Title: Escherichia coli kdpE (KDP operon transcriptional regulatory protein KdpE)

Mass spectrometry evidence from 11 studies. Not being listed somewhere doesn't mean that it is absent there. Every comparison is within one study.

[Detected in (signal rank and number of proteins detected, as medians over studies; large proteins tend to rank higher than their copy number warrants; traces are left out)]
* biofilm	#1400 of 2200 (2 studies, 1200 to 1600)
* cultured cells	#1400 of 2300 (8 studies, middle half 1100 to 1500)
* cultured cells (Escherichia coli with Escherichia virus T7)	#1700 of 2700 (1 study)